## LOC_Os11g13850 Os11g0242400 protein in Oryza sativa

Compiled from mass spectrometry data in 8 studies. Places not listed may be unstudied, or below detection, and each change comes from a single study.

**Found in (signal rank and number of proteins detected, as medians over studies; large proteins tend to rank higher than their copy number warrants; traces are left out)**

  leaf; #690 of 6800 (6 studies, 200 to 1500)
  leaf (Oryza sativa with Magnaporthe oryzae); #640 of 2300 (1 study)
  shoot (Oryza sativa with Rhizoctonia solani); #1800 of 4300 (1 study)
  shoot; #2000 of 4300 (1 study)

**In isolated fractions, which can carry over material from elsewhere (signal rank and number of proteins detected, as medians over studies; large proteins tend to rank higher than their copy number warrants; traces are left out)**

  chloroplasts, membranes; #110 of 440 (1 study)
  shoot, extracellular vesicles (Oryza sativa with Rhizoctonia solani); #980 of 3300 (1 study)